SCO1840 – ABC transporter ATP binding protein, Streptomyces coelicolor

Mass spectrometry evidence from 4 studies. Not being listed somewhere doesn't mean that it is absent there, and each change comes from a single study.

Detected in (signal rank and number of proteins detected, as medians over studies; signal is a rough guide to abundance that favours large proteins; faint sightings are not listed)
cultured cells	no. 970 of 1700 (3 studies, 280 to 1000)

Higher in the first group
strain 2H1I vs wild type [Streptomyces coelicolor colonies grown on SFM agar]: 1.6× (n=3)
strain 9H1A vs wild type [Streptomyces coelicolor colonies grown on SFM agar]: 1.9× (n=3)

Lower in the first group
strain 2H1A vs wild type [Streptomyces coelicolor colonies grown on SFM agar]: 1.5× (n=3)